Title: Cardiolipin molecular species in uninfected human A549 lung cancer cells

Cardiolipin is a phospholipid with four fatty acyl chains, found almost entirely in the inner mitochondrial membrane, where it supports respiratory complexes and cristae structure. These A549 lung adenocarcinoma cells were the uninfected reference in a study of Mieap, a p53-inducible protein involved in mitochondrial quality control. Lipids were extracted and the acidic phospholipids were enriched on an anion-exchange column before individual cardiolipin species were measured by liquid chromatography–mass spectrometry.

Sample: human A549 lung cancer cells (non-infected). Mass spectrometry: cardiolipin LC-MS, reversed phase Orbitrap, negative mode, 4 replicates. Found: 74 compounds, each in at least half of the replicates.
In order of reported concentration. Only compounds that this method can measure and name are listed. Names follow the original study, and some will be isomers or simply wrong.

metabolite	seen in
CL 18:1_16:1_16:1_18:1	4/4
CL 18:1_16:1_18:1_18:1	4/4
CL 18:2_18:1_16:1_18:1	4/4
CL 18:2_14:0_16:1_18:1	4/4
CL 18:2_16:1_16:1_18:1	4/4
CL 18:2_18:1_18:1_18:1	4/4
CL 18:1_18:1_18:1_18:1	4/4
CL 18:1_16:0_16:1_18:1	4/4
CL 18:1_16:0_16:0_18:1	3/4
CL 18:2_18:1_18:1_18:2	4/4
CL 18:2_16:1_18:1_18:2	4/4
CL 18:1_16:0_18:1_18:1	4/4
CL 14:0_18:1_16:1_18:1	4/4
CL 18:2_16:1_16:1_16:1	4/4
CL 14:0_16:1_18:1_16:1	4/4
CL 18:2_16:1_16:1_18:2	4/4
CL 18:2_18:1_16:1_20:3	4/4
CL 16:1_16:1_16:1_16:1	4/4
CL 18:2_16:1_16:1_20:3	4/4
CL 18:1_18:1_20:3_18:1	4/4
CL 14:0_18:1_16:0_18:1	4/4
CL 18:1_16:0_18:0_18:1	4/4
CL 18:1_20:3_18:1_18:2	4/4
CL 18:2_18:1_16:1_20:4	4/4
CL 17:1_18:1_18:2_18:1	3/4
CL 18:2_18:1_16:1_22:5	3/4
CL 16:0_16:1_14:0_18:1	4/4
CL 20:5_18:2_16:1_18:1	4/4
CL 16:1_16:1_16:1_14:0	4/4
CL 18:2_16:1_16:1_20:4	4/4
CL 18:3_18:2_16:1_16:1	4/4
CL 17:1_18:1_20:0_16:1	2/4
CL 16:0_16:0_16:0_18:1	4/4
CL 17:1_18:1_18:1_18:1	2/4
CL 18:2_14:1_16:1_18:2	4/4
CL 18:2_18:1_16:1_22:6	4/4
CL 18:3_18:2_16:1_18:2	4/4
CL 20:2_18:1_18:2_18:0	2/4
CL 14:0_16:1_18:1_14:0	4/4
CL 18:2_18:1_20:3_20:3	4/4
CL 17:1_18:2_16:1_20:3	4/4
CL 18:3_18:2_16:1_18:1	2/4
CL 17:1_18:1_20:3_18:2	4/4
CL 18:1_20:3_18:1_20:3	3/4
CL 14:0_16:0_16:0_18:1	4/4
CL 19:1_18:1_18:0_18:2	2/4
CL 18:2_18:1_22:6_18:1	3/4
CL 18:2_18:1_20:3_18:2	2/4
CL 20:2_18:1_20:3_18:1	3/4
CL 20:5_16:1_18:2_16:1	4/4
CL 18:2_14:1_16:1_16:1	4/4
CL 20:5_16:1_16:1_16:1	3/4
CL 17:1_16:1_16:1_20:4	4/4
CL 18:2_18:1_18:2_20:4	2/4
CL 17:1_16:1_18:2_20:4	4/4
CL 18:3_16:1_18:2_14:1	3/4
CL 18:2_18:1_18:2_22:6	4/4
CL 18:2_16:1_16:1_22:6	3/4
CL 17:1_18:1_18:2_20:4	3/4
CL 17:1_18:1_16:1_22:6	4/4
CL 18:2_18:2_16:1_22:6	4/4
CL 20:2_18:2_18:1_20:3	2/4
CL 18:4_22:6_16:1_18:1	2/4
CL 17:1_18:1_18:1_22:6	2/4
CL 18:1_16:1_20:4_22:6	2/4
CL 18:4_22:6_16:1_16:1	2/4
CL 20:4_16:1_15:1_18:2	2/4
CL 18:4_22:6_16:1_18:2	2/4
CL 18:2_20:3_18:1_20:1	2/4
CL 16:0_16:0_16:0_16:0	3/4
CL 20:5_18:2_22:6_16:1	2/4
CL 20:5_14:0_16:1_18:2	2/4
CL 22:6_20:4_16:0_18:1	2/4
CL 17:1_18:1_20:3_20:3	2/4

Species carrying monounsaturated chains (18:1 and 16:1) dominate, and CL 18:1_16:1_16:1_18:1 and CL 18:1_16:1_18:1_18:1 lead the list. Tetralinoleoyl cardiolipin (four 18:2 chains), the main form in heart and many other tissues, is not among the reported species; it is typically scarce in cultured cancer cells. The listed order of the four acyl chains comes from fragment spectra and may not reflect their true positions on the glycerol backbone.